# LOC100911860 (Ubiquitin carboxyl-terminal hydrolase) in Rattus norvegicus

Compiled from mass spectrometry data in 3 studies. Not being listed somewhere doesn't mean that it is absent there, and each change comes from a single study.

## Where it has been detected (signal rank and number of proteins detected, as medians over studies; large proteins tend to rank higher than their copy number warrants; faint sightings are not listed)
cultured neuronal cells  rank 980 of 6300 (1 study)
cardiomyocytes  rank 3800 of 5500 (1 study)

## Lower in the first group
Torin1 vs untreated, wild type, in rat RCS chondrosarcoma cells: 1.5× (n=4)